## Uncharacterized protein (PA1889) in Pseudomonas aeruginosa

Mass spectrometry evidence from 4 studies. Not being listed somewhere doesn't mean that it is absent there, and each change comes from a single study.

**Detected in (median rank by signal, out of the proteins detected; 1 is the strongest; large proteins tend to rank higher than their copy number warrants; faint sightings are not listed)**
  cultured cells [rank 1600 of 3300 (4 studies, 1200 to 2500)]

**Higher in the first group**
  carbenicillin (4 h) vs untreated 4 h control, in Pseudomonas aeruginosa clinical isolate LESB58 grown in cation-adjusted Mueller-Hinton broth: 29-fold (n=4)
  piperacillin (4 h) vs untreated 4 h control, in Pseudomonas aeruginosa clinical isolate LESB58 grown in cation-adjusted Mueller-Hinton broth: 1.9-fold (n=4)